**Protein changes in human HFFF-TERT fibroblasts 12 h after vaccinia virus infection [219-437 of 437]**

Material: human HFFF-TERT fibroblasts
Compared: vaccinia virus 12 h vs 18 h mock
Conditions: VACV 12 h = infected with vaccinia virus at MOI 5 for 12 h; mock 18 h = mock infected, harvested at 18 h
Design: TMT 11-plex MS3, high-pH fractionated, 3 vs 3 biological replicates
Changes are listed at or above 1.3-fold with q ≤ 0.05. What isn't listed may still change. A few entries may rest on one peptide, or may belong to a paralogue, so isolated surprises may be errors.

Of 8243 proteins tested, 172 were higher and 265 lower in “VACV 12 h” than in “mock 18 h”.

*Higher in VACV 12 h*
gene_name	protein	organism	factor
OPG200	Protein OPG200	Vaccinia virus	12x
OPG101	Thymidine kinase	Vaccinia virus	12x
OPG001	Inactive chemokine-binding protein	Vaccinia virus	12x
OPG176	Protein OPG176	Vaccinia virus	12x
OPG079	Protein OPG079	Vaccinia virus	12x
OPG071	DNA polymerase	Vaccinia virus	11x
OPG039	Interferon antagonist OPG040	Vaccinia virus	11x
OPG037	Inhibitor of Apoptosis OPG037	Vaccinia virus	11x
OPG111	DNA topoisomerase 1B	Vaccinia virus	11x
OPG181	Protein OPG181	Vaccinia virus	11x
OPG180	DNA ligase	Vaccinia virus	11x
OPG045	Apoptosis regulator OPG045	Vaccinia virus	10x
OPG091	Protein OPG091	Vaccinia virus	10x
OPG042	Virion nicking-joining enzyme	Vaccinia virus	10x
OPG204	Soluble interferon alpha/beta receptor OPG204	Vaccinia virus	10x
OPG048	Ribonucleoside-diphosphate reductase small chain	Vaccinia virus	10x
OPG208	Serine proteinase inhibitor 1	Vaccinia virus	9.9x
OPG163	Protein OPG163	Vaccinia virus	9.7x
OPG068	Protein OPG068	Vaccinia virus	9.5x
OPG104	Protein OPG104	Vaccinia virus	9.2x
OPG056	Protein OPG056	Vaccinia virus	8.9x
OPG029	IFN signaling evasion protein OPG029	Vaccinia virus	8.7x
OPG116	Uracil-DNA glycosylase	Vaccinia virus	8.6x
OPG061	Protein OPG061	Vaccinia virus	8.5x
VACWR165	Protein A40	Vaccinia virus	8.5x
OPG174	3 beta-hydroxysteroid dehydrogenase/Delta 5-->4-isomerase	Vaccinia virus	8.5x
OPG197	Protein OPG197	Vaccinia virus	8.5x
OPG165	Protein OPG165	Vaccinia virus	8.4x
OPG119	DNA-directed RNA polymerase 18 kDa subunit	Vaccinia virus	8.4x
VACWR178	Protein A52	Vaccinia virus	8.2x
VACWR026	Kelch repeat protein C2	Vaccinia virus	7.9x
OPG031	Protein C4	Vaccinia virus	7.8x
OPG153	Envelop protein OPG153	Vaccinia virus	7.7x
VACWR173	Protein A47	Vaccinia virus	7.5x
p28	Truncated p28 protein	Vaccinia virus	7.5x
OPG178	Thymidylate kinase	Vaccinia virus	7.2x
KBTB1	Kelch repeat and BTB domain-containing protein A55	Vaccinia virus	7.1x
OPG074	Protein OPG074	Vaccinia virus	6.9x
OPG115	Core protein OPG115	Vaccinia virus	6.8x
OPG143	Virion membrane protein OPG143	Vaccinia virus	6.8x
OPG170	Protein OPG170	Vaccinia virus	6.4x
OPG055	Protein OPG055	Vaccinia virus	6x
OPG024	OPG024 protein	Vaccinia virus	5.7x
EGR1	Early growth response protein 1	Homo sapiens	5.1x
OPG193	Soluble interferon gamma receptor OPG193	Vaccinia virus	4.4x
OPG038	Early protein OPG038	Vaccinia virus	4.3x
OPG067	Protein OPG067	Vaccinia virus	3.9x
OPG019	Pro-Viral epidermal growth factor	Vaccinia virus	3.5x
PTGS2	Prostaglandin G/H synthase 2	Homo sapiens	2.4x
APOE	Apolipoprotein E	Homo sapiens	2.3x
DISC1	Disrupted in schizophrenia 1 protein	Homo sapiens	2.3x
TNFRSF10D	Tumor necrosis factor receptor superfamily member 10D	Homo sapiens	2.2x
HMCN1	Hemicentin-1	Homo sapiens	2.2x
CLK1	Dual specificity protein kinase CLK1	Homo sapiens	2.1x
JUN	Transcription factor Jun	Homo sapiens	1.8x
CLEC3B	Tetranectin	Homo sapiens	1.6x
FOSL2	Fos-related antigen 2	Homo sapiens	1.6x
FOSB	Protein FosB	Homo sapiens	1.6x
JUNB	Transcription factor JunB	Homo sapiens	1.6x
C3	Complement C3	Homo sapiens	1.5x
CAV1	Caveolin-1	Homo sapiens	1.4x
SLC2A3	Solute carrier family 2, facilitated glucose transporter member 3	Homo sapiens	1.3x
ARL1	ADP-ribosylation factor-like protein 1	Homo sapiens	1.3x

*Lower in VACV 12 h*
gene	protein	factor
FER	Tyrosine-protein kinase Fer	1.8x
TSPYL4	Testis-specific Y-encoded-like protein 4	1.8x
JDP2	Jun dimerization protein 2	1.8x
TSPAN5	Tetraspanin-5	1.8x
SIPA1L2	Signal-induced proliferation-associated 1-like protein 2	1.8x
MORF4L1	Mortality factor 4-like protein 1	1.8x
CLEC11A	C-type lectin domain family 11 member A	1.8x
COL6A1	Collagen alpha-1(VI) chain	1.8x
SEMA3D	Semaphorin-3D	1.8x
CDH6	Cadherin-6	1.8x
CDR2	Cerebellar degeneration-related protein 2	1.8x
SDC1	Syndecan-1	1.8x
AXL	Tyrosine-protein kinase receptor UFO	1.8x
VANGL1	Vang-like protein 1	1.8x
CXCL12	Stromal cell-derived factor 1	1.7x
LOXL1	Lysyl oxidase homolog 1	1.7x
EPHB3	Ephrin type-B receptor 3	1.7x
LAYN	Layilin	1.7x
NEO1	Neogenin	1.7x
CD248	Endosialin	1.7x
LRRC42	Leucine-rich repeat-containing protein 42	1.7x
ADM	Pro-adrenomedullin	1.7x
MTCL2	Microtubule cross-linking factor 2	1.7x
BGN	Biglycan	1.7x
HOXA13	Homeobox protein Hox-A13	1.7x
TCF7L1	Transcription factor 7-like 1	1.7x
TIMP2	Metalloproteinase inhibitor 2	1.7x
LOX	Protein-lysine 6-oxidase	1.7x
LRIG3	Leucine-rich repeats and immunoglobulin-like domains protein 3	1.7x
COA5	Cytochrome c oxidase assembly factor 5	1.7x
CTSL	Procathepsin L	1.7x
PAIP2	Polyadenylate-binding protein-interacting protein 2	1.7x
PRNP	Major prion protein	1.7x
PCDHGB4	Protocadherin gamma-B4	1.7x
SLIT3	Slit homolog 3 protein	1.7x
FST	Follistatin	1.7x
FLT1	Vascular endothelial growth factor receptor 1	1.7x
SERF2	Small EDRK-rich factor 2	1.7x
SUSD5	Sushi domain-containing protein 5	1.7x
SHKBP1	SH3KBP1-binding protein 1	1.7x
PDGFRA	Platelet-derived growth factor receptor alpha	1.7x
GPC6	Glypican-6	1.6x
FOXP1	Forkhead box protein P1	1.6x
CREBBP	CREB-binding protein	1.6x
IRF9	Interferon regulatory factor 9	1.6x
ALPK2	Alpha-protein kinase 2	1.6x
ELF2	ETS-related transcription factor Elf-2	1.6x
AGRN	Agrin	1.6x
ARVCF	Splicing regulator ARVCF	1.6x
LAMA4	Laminin subunit alpha-4	1.6x
EPHA2	Ephrin type-A receptor 2	1.6x
LMO4	LIM domain transcription factor LMO4	1.6x
PDCD4	Programmed cell death protein 4	1.6x
ZC3HAV1	Zinc finger CCCH-type antiviral protein 1	1.6x
CD81	CD81 antigen	1.6x
HLA-C	HLA class I histocompatibility antigen, C alpha chain	1.6x
IL6ST	Interleukin-6 receptor subunit beta	1.6x
NID2	Nidogen-2	1.6x
TOX2	TOX high mobility group box family member 2	1.6x
TMEM119	Transmembrane protein 119	1.6x
SDC2	Syndecan-2	1.6x
CDH11	Cadherin-11	1.6x
CEP152	Centrosomal protein of 152 kDa	1.6x
RNF214	RING finger protein 214	1.6x
THBS1	Thrombospondin-1	1.6x
AHDC1	Transcription factor Gibbin	1.6x
TCF12	Transcription factor 12	1.5x
LDLR	Low-density lipoprotein receptor	1.5x
USP22	Ubiquitin carboxyl-terminal hydrolase 22	1.5x
MMP2	72 kDa type IV collagenase	1.5x
NID1	Nidogen-1	1.5x
LAMB2	Laminin subunit beta-2	1.5x
PPP1R8	Nuclear inhibitor of protein phosphatase 1	1.5x
ITGBL1	Integrin beta-like protein 1	1.5x
SIVA1	Apoptosis regulatory protein Siva	1.5x
LIX1L	LIX1-like protein	1.5x
MXRA5	Matrix-remodeling-associated protein 5	1.5x
NRP1	Neuropilin-1	1.5x
ACAN	Aggrecan core protein	1.5x
TCF3	Transcription factor E2-alpha	1.5x
SLC39A6	Zinc transporter ZIP6	1.5x
EFNB2	Ephrin-B2	1.5x
ATF6	Cyclic AMP-dependent transcription factor ATF-6 alpha	1.5x
BTBD2	BTB/POZ domain-containing protein 2	1.5x
RRP36	Ribosomal RNA processing protein 36 homolog	1.5x
PTPRS	Receptor-type tyrosine-protein phosphatase S	1.5x
LOXL2	Lysyl oxidase homolog 2	1.5x
TRIM25	E3 ubiquitin/ISG15 ligase TRIM25	1.5x
CRIM1	Cysteine-rich motor neuron 1 protein	1.5x
SLC44A1	Choline transporter-like protein 1	1.5x
GOLM1	Golgi membrane protein 1	1.4x
NOTCH2	Neurogenic locus notch homolog protein 2	1.4x
TCEAL4	Transcription elongation factor A protein-like 4	1.4x
REST	RE1-silencing transcription factor	1.4x
HEG1	Protein HEG homolog 1	1.4x
LTBR	Tumor necrosis factor receptor superfamily member 3	1.4x
FEM1B	Protein fem-1 homolog B	1.4x
FAM32A	Protein FAM32A	1.4x
L1CAM	Neural cell adhesion molecule L1	1.4x
CLK3	Dual specificity protein kinase CLK3	1.4x
COL16A1	Collagen alpha-1(XVI) chain	1.4x
E2F4	Transcription factor E2F4	1.4x
GAS6	Growth arrest-specific protein 6	1.4x
HMCES	Abasic site processing protein HMCES	1.4x
LRRC41	Leucine-rich repeat-containing protein 41	1.4x
FRMD4A	FERM domain-containing protein 4A	1.4x
CDH2	Cadherin-2	1.4x
SLC39A10	Zinc transporter ZIP10	1.4x
VAMP5	Vesicle-associated membrane protein 5	1.4x
TNS2	Tensin-2	1.4x
UBR1	E3 ubiquitin-protein ligase UBR1	1.4x
RNF2	E3 ubiquitin-protein ligase RING2	1.4x
ISCA1	Iron-sulfur cluster assembly 1 homolog, mitochondrial	1.4x
KRIT1	Krev interaction trapped protein 1	1.4x
IFT80	Intraflagellar transport protein 80 homolog	1.4x
PDGFRB	Platelet-derived growth factor receptor beta	1.4x
SDF4	45 kDa calcium-binding protein	1.4x
BCAM	Basal cell adhesion molecule	1.4x
EGFR	Epidermal growth factor receptor	1.4x
BMP1	Bone morphogenetic protein 1	1.4x
MBNL2	Muscleblind-like protein 2	1.4x
MOXD1	DBH-like monooxygenase protein 1	1.4x
WNT5B	Protein Wnt-5b	1.4x
POLI	DNA polymerase iota	1.4x
HLTF	Helicase-like transcription factor	1.4x
MRTFA	Myocardin-related transcription factor A	1.4x
DCAF8	DDB1- and CUL4-associated factor 8	1.4x
SGCB	Beta-sarcoglycan	1.4x
DTX3L	E3 ubiquitin-protein ligase DTX3L	1.4x
PARP14	Protein mono-ADP-ribosyltransferase PARP14	1.3x
ADAM9	Disintegrin and metalloproteinase domain-containing protein 9	1.3x
TRIM56	E3 ubiquitin-protein ligase TRIM56	1.3x
ROBO1	Roundabout homolog 1	1.3x
EP300	Histone acetyltransferase p300	1.3x
CCDC80	Coiled-coil domain-containing protein 80	1.3x
LZTS2	Leucine zipper putative tumor suppressor 2	1.3x
RAB3IL1	Guanine nucleotide exchange factor for Rab-3A	1.3x
ANKRD11	Ankyrin repeat domain-containing protein 11	1.3x
B2M	Beta-2-microglobulin	1.3x
JAK1	Tyrosine-protein kinase JAK1	1.3x
NUDCD3	NudC domain-containing protein 3	1.3x
UNC5B	Netrin receptor UNC5B	1.3x
TYK2	Non-receptor tyrosine-protein kinase TYK2	1.3x
COLEC12	Collectin-12	1.3x
PPIL2	RING-type E3 ubiquitin-protein ligase PPIL2	1.3x
CALCOCO1	Calcium-binding and coiled-coil domain-containing protein 1	1.3x
PXDN	Peroxidasin homolog	1.3x
FTH1	Ferritin heavy chain	1.3x
ROCK1	Rho-associated protein kinase 1	1.3x
PTPRM	Receptor-type tyrosine-protein phosphatase mu	1.3x
CDR2L	Cerebellar degeneration-related protein 2-like	1.3x
MMP14	Matrix metalloproteinase-14	1.3x
ADAM10	Disintegrin and metalloproteinase domain-containing protein 10	1.3x
PCDH18	Protocadherin-18	1.3x
SH3PXD2A	SH3 and PX domain-containing protein 2A	1.3x
MKRN2	E3 ubiquitin-protein ligase makorin-2	1.3x